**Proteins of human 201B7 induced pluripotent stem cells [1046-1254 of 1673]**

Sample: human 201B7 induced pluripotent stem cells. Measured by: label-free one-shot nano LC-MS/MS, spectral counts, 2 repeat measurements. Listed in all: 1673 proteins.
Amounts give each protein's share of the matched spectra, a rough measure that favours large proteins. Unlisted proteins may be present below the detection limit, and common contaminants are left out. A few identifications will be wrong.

| gene | protein name | share (%) |
| --- | --- | --- |
| COX17 | Cytochrome c oxidase copper chaperone | 0.025 |
| MESD | LRP chaperone MESD | 0.025 |
| PYM1 | Partner of Y14 and mago | 0.025 |
| IPO4 | Importin-4 | 0.024 |
| TSR1 | Pre-rRNA-processing protein TSR1 homolog | 0.024 |
| DARS2 | Aspartate--tRNA ligase, mitochondrial | 0.024 |
| S100A11 | Protein S100-A11 | 0.024 |
| FTSJ3 | pre-rRNA 2'-O-ribose RNA methyltransferase FTSJ3 | 0.024 |
| ARHGDIA | Rho GDP-dissociation inhibitor 1 | 0.024 |
| RBM25 | RNA-binding protein 25 | 0.024 |
| PRPF31 | U4/U6 small nuclear ribonucleoprotein Prp31 | 0.024 |
| CTNNBL1 | Beta-catenin-like protein 1 | 0.024 |
| TBCD | Tubulin-specific chaperone D | 0.024 |
| NIFK | MKI67 FHA domain-interacting nucleolar phosphoprotein | 0.024 |
| BCCIP | BRCA2 and CDKN1A-interacting protein | 0.024 |
| RBM12 | RNA-binding protein 12 | 0.024 |
| HECTD1 | E3 ubiquitin-protein ligase HECTD1 | 0.024 |
| CCNB1 | G2/mitotic-specific cyclin-B1 | 0.024 |
| NSFL1C | NSFL1 cofactor p47 | 0.024 |
| RAB18 | Ras-related protein Rab-18 | 0.024 |
| CKMT1A | Creatine kinase U-type, mitochondrial | 0.024 |
| HRAS | GTPase HRas | 0.024 |
| BRD3 | Bromodomain-containing protein 3 | 0.024 |
| NT5DC2 | 5'-nucleotidase domain-containing protein 2 | 0.024 |
| GPC4 | Glypican-4 | 0.024 |
| EEF1E1 | Eukaryotic translation elongation factor 1 epsilon-1 | 0.024 |
| AHCTF1 | Protein ELYS | 0.024 |
| AFG3L2 | Mitochondrial inner membrane m-AAA protease component AFG3L2 | 0.024 |
| PDLIM1 | PDZ and LIM domain protein 1 | 0.024 |
| GOLGB1 | Golgin subfamily B member 1 | 0.024 |
| SNRPGP15 | Putative small nuclear ribonucleoprotein G-like protein 15 | 0.024 |
| PUM1 | Pumilio homolog 1 | 0.024 |
| SRM | Spermidine synthase | 0.024 |
| COMT | Catechol O-methyltransferase | 0.024 |
| DUT | Deoxyuridine 5'-triphosphate nucleotidohydrolase, mitochondrial | 0.024 |
| DCTN1 | Dynactin subunit 1 | 0.024 |
| QPRT | Nicotinate-nucleotide pyrophosphorylase [carboxylating] | 0.024 |
| VSNL1 | Visinin-like protein 1 | 0.024 |
| UBE2K | Ubiquitin-conjugating enzyme E2 K | 0.024 |
| NUP153 | Nuclear pore complex protein Nup153 | 0.023 |
| MYEF2 | Myelin expression factor 2 | 0.023 |
| SNRPA | U1 small nuclear ribonucleoprotein A | 0.023 |
| EIF2A | Eukaryotic translation initiation factor 2A | 0.023 |
| TMEM33 | Transmembrane protein 33 | 0.023 |
| ZC3H11A | Zinc finger CCCH domain-containing protein 11A | 0.023 |
| CNBP | CCHC-type zinc finger nucleic acid binding protein | 0.023 |
| NMT1 | Glycylpeptide N-tetradecanoyltransferase 1 | 0.023 |
| IDI1 | Isopentenyl-diphosphate Delta-isomerase 1 | 0.023 |
| ZNF326 | DBIRD complex subunit ZNF326 | 0.023 |
| WBP11 | WW domain-binding protein 11 | 0.023 |
| HADH | Hydroxyacyl-coenzyme A dehydrogenase, mitochondrial | 0.023 |
| ZCCHC3 | Zinc finger CCHC domain-containing protein 3 | 0.023 |
| KIF2C | Kinesin-like protein KIF2C | 0.023 |
| SNAP23 | Synaptosomal-associated protein 23 | 0.023 |
| DHCR24 | Delta(24)-sterol reductase | 0.023 |
| MT-CO2 | Cytochrome c oxidase subunit 2 | 0.023 |
| PMPCB | Mitochondrial-processing peptidase subunit beta | 0.023 |
| TSN | Translin | 0.023 |
| LRBA | Lipopolysaccharide-responsive and beige-like anchor protein | 0.023 |
| ANP32B | Acidic leucine-rich nuclear phosphoprotein 32 family member B | 0.023 |
| PDK3 | [Pyruvate dehydrogenase (acetyl-transferring)] kinase isozyme 3, mitochondrial | 0.023 |
| CPSF7 | Cleavage and polyadenylation specificity factor subunit 7 | 0.023 |
| EXOSC8 | Exosome complex component RRP43 | 0.023 |
| RAD50 | DNA repair protein RAD50 | 0.023 |
| SIRT1 | NAD-dependent protein deacetylase sirtuin-1 | 0.023 |
| UTP20 | Small subunit processome component 20 homolog | 0.023 |
| PES1 | Pescadillo homolog | 0.023 |
| CLDN6 | Claudin-6 | 0.022 |
| VRTN | Vertnin | 0.022 |
| USP39 | Ubiquitin carboxyl-terminal hydrolase 39 | 0.022 |
| PRMT1 | Protein arginine N-methyltransferase 1 | 0.022 |
| NUDT21 | Cleavage and polyadenylation specificity factor subunit 5 | 0.022 |
| GLRX5 | Glutaredoxin-related protein 5, mitochondrial | 0.022 |
| DNM2 | Dynamin-2 | 0.022 |
| DDX18 | ATP-dependent RNA helicase DDX18 | 0.022 |
| NUDT5 | ADP-sugar pyrophosphatase | 0.022 |
| STAG2 | Cohesin subunit SA-2 | 0.022 |
| HSPBP1 | Hsp70-binding protein 1 | 0.022 |
| LAMTOR1 | Ragulator complex protein LAMTOR1 | 0.022 |
| EMC1 | ER membrane protein complex subunit 1 | 0.022 |
| ACOT7 | Cytosolic acyl coenzyme A thioester hydrolase | 0.022 |
| TM9SF2 | Transmembrane 9 superfamily member 2 | 0.022 |
| VTA1 | Vacuolar protein sorting-associated protein VTA1 homolog | 0.022 |
| GLB1 | Beta-galactosidase | 0.022 |
| NLRP2 | NACHT, LRR and PYD domains-containing protein 2 | 0.022 |
| SLC25A6 | ADP/ATP translocase 3 | 0.022 |
| COPS6 | COP9 signalosome complex subunit 6 | 0.022 |
| VAT1 | Synaptic vesicle membrane protein VAT-1 homolog | 0.022 |
| PDS5A | Sister chromatid cohesion protein PDS5 homolog A | 0.022 |
| OAT | Ornithine aminotransferase, mitochondrial | 0.022 |
| AKR1A1 | Aldo-keto reductase family 1 member A1 | 0.022 |
| CRMP1 | Dihydropyrimidinase-related protein 1 | 0.022 |
| GPD2 | Glycerol-3-phosphate dehydrogenase, mitochondrial | 0.022 |
| PRPF4 | U4/U6 small nuclear ribonucleoprotein Prp4 | 0.022 |
| MOV10 | Helicase MOV-10 | 0.021 |
| CTBP1 | C-terminal-binding protein 1 | 0.021 |
| CRKL | Crk-like protein | 0.021 |
| DCAF7 | DDB1- and CUL4-associated factor 7 | 0.021 |
| CSTF1 | Cleavage stimulation factor subunit 1 | 0.021 |
| GABPA | GA-binding protein alpha chain | 0.021 |
| LGALS3BP | Galectin-3-binding protein | 0.021 |
| PAK1 | Serine/threonine-protein kinase PAK 1 | 0.021 |
| MOGS | Mannosyl-oligosaccharide glucosidase | 0.021 |
| SEC23B | Protein transport protein Sec23B | 0.021 |
| GTF2F2 | General transcription factor IIF subunit 2 | 0.021 |
| P3H1 | Prolyl 3-hydroxylase 1 | 0.021 |
| RBM26 | RNA-binding protein 26 | 0.021 |
| BARGIN | Bargin | 0.021 |
| COPS5 | COP9 signalosome complex subunit 5 | 0.021 |
| CSNK2B | Casein kinase II subunit beta | 0.021 |
| PLCB3 | 1-phosphatidylinositol 4,5-bisphosphate phosphodiesterase beta-3 | 0.021 |
| MCMBP | Mini-chromosome maintenance complex-binding protein | 0.021 |
| GLDC | Glycine dehydrogenase (decarboxylating), mitochondrial | 0.021 |
| RFC3 | Replication factor C subunit 3 | 0.021 |
| CHORDC1 | Cysteine and histidine-rich domain-containing protein 1 | 0.021 |
| SH3GL1 | Endophilin-A2 | 0.021 |
| ESD | S-formylglutathione hydrolase | 0.021 |
| UCHL1 | Ubiquitin carboxyl-terminal hydrolase isozyme L1 | 0.021 |
| SNRPA1 | U2 small nuclear ribonucleoprotein A' | 0.021 |
| DDX39A | ATP-dependent RNA helicase DDX39A | 0.021 |
| KDM3B | Lysine-specific demethylase 3B | 0.021 |
| NDUFS2 | NADH dehydrogenase [ubiquinone] iron-sulfur protein 2, mitochondrial | 0.021 |
| CYB5B | Cytochrome b5 type B | 0.021 |
| HAT1 | Histone acetyltransferase type B catalytic subunit | 0.021 |
| STRN | Striatin | 0.021 |
| PGLS | 6-phosphogluconolactonase | 0.021 |
| SH3BGRL | Adapter SH3BGRL | 0.021 |
| SCAF4 | SR-related and CTD-associated factor 4 | 0.021 |
| ATAD1 | Outer mitochondrial transmembrane helix translocase | 0.021 |
| PGM3 | Phosphoacetylglucosamine mutase | 0.021 |
| GAA | Lysosomal alpha-glucosidase | 0.021 |
| CUL4B | Cullin-4B | 0.021 |
| UBE2D3 | Ubiquitin-conjugating enzyme E2 D3 | 0.021 |
| ARF5 | ADP-ribosylation factor 5 | 0.021 |
| GLYR1 | Cytokine-like nuclear factor N-PAC | 0.021 |
| SRSF5 | Serine/arginine-rich splicing factor 5 | 0.021 |
| IQGAP2 | Ras GTPase-activating-like protein IQGAP2 | 0.021 |
| CRYZ | Quinone oxidoreductase | 0.021 |
| HBS1L | HBS1-like protein | 0.021 |
| PTK2 | Focal adhesion kinase 1 | 0.021 |
| MCCC2 | Methylcrotonoyl-CoA carboxylase beta chain, mitochondrial | 0.021 |
| TOMM34 | Mitochondrial import receptor subunit TOM34 | 0.021 |
| GSTO1 | Glutathione S-transferase omega-1 | 0.021 |
| DSG2 | Desmoglein-2 | 0.021 |
| NME2 | Nucleoside diphosphate kinase B | 0.021 |
| NUP160 | Nuclear pore complex protein Nup160 | 0.021 |
| VAPB | Vesicle-associated membrane protein-associated protein B/C | 0.021 |
| SNX5 | Sorting nexin-5 | 0.021 |
| FSTL1 | Follistatin-related protein 1 | 0.02 |
| TFAM | Transcription factor A, mitochondrial | 0.02 |
| VAC14 | Protein VAC14 homolog | 0.02 |
| RAB10 | Ras-related protein Rab-10 | 0.02 |
| DHTKD1 | 2-oxoadipate dehydrogenase complex component E1 | 0.02 |
| WDFY1 | WD repeat and FYVE domain-containing protein 1 | 0.02 |
| SMARCD2 | SWI/SNF-related matrix-associated actin-dependent regulator of chromatin subfamily D member 2 | 0.02 |
| TRIM33 | E3 ubiquitin-protein ligase TRIM33 | 0.02 |
| TBL1X | F-box-like/WD repeat-containing protein TBL1X | 0.02 |
| KIF4A | Chromosome-associated kinesin KIF4A | 0.02 |
| H1-10 | Histone H1.10 | 0.02 |
| ZMYND8 | MYND-type zinc finger-containing chromatin reader ZMYND8 | 0.02 |
| SLC29A1 | Equilibrative nucleoside transporter 1 | 0.02 |
| TSG101 | Tumor susceptibility gene 101 protein | 0.02 |
| NOL10 | Nucleolar protein 10 | 0.02 |
| CECR2 | Chromatin remodeling regulator CECR2 | 0.02 |
| LIMA1 | LIM domain and actin-binding protein 1 | 0.02 |
| CPT2 | Carnitine O-palmitoyltransferase 2, mitochondrial | 0.02 |
| ZNF281 | Zinc finger protein 281 | 0.02 |
| RBM8A | RNA-binding protein 8A | 0.02 |
| SEC23IP | SEC23-interacting protein | 0.02 |
| ELOC | Elongin-C | 0.02 |
| CYP51A1 | Lanosterol 14-alpha demethylase | 0.02 |
| SPCS3 | Signal peptidase complex subunit 3 | 0.02 |
| NDUFA4 | Cytochrome c oxidase subunit NDUFA4 | 0.02 |
| IRF3 | Interferon regulatory factor 3 | 0.02 |
| TP53BP1 | TP53-binding protein 1 | 0.02 |
| GSS | Glutathione synthetase | 0.02 |
| RNF20 | E3 ubiquitin-protein ligase BRE1A | 0.02 |
| NSF | Vesicle-fusing ATPase | 0.02 |
| ITGB1 | Integrin beta-1 | 0.02 |
| SKP1 | S-phase kinase-associated protein 1 | 0.02 |
| PICALM | Phosphatidylinositol-binding clathrin assembly protein | 0.02 |
| IVD | Isovaleryl-CoA dehydrogenase, mitochondrial | 0.02 |
| VBP1 | Prefoldin subunit 3 | 0.02 |
| DDX54 | ATP-dependent RNA helicase DDX54 | 0.02 |
| TELO2 | Telomere length regulation protein TEL2 homolog | 0.02 |
| ENAH | Protein enabled homolog | 0.02 |
| GLOD4 | Glyoxalase domain-containing protein 4 | 0.019 |
| TUBA1C | Tubulin alpha-1C chain | 0.019 |
| TMED9 | Transmembrane emp24 domain-containing protein 9 | 0.019 |
| ATP5MF | ATP synthase F(0) complex subunit f, mitochondrial | 0.019 |
| LAMC1 | Laminin subunit gamma-1 | 0.019 |
| DHX36 | ATP-dependent DNA/RNA helicase DHX36 | 0.019 |
| DYNLRB1 | Dynein light chain roadblock-type 1 | 0.019 |
| CPSF2 | Cleavage and polyadenylation specificity factor subunit 2 | 0.019 |
| FARSA | Phenylalanine--tRNA ligase alpha subunit | 0.019 |
| ENOPH1 | Enolase-phosphatase E1 | 0.019 |
| CAPZB | F-actin-capping protein subunit beta | 0.019 |
| UBA3 | NEDD8-activating enzyme E1 catalytic subunit | 0.019 |
| ANP32E | Acidic leucine-rich nuclear phosphoprotein 32 family member E | 0.019 |
| VRK1 | Serine/threonine-protein kinase VRK1 | 0.019 |
| STAT1 | Signal transducer and activator of transcription 1-alpha/beta | 0.019 |
| ARF6 | ADP-ribosylation factor 6 | 0.019 |
| CDK1 | Cyclin-dependent kinase 1 | 0.019 |
| ANXA3 | Annexin A3 | 0.019 |
| PDCD5 | Programmed cell death protein 5 | 0.019 |
| LAMTOR5 | Ragulator complex protein LAMTOR5 | 0.019 |
| HEXB | Beta-hexosaminidase subunit beta | 0.019 |
| ITGA6 | Integrin alpha-6 | 0.019 |
| NDUFA8 | NADH dehydrogenase [ubiquinone] 1 alpha subcomplex subunit 8 | 0.019 |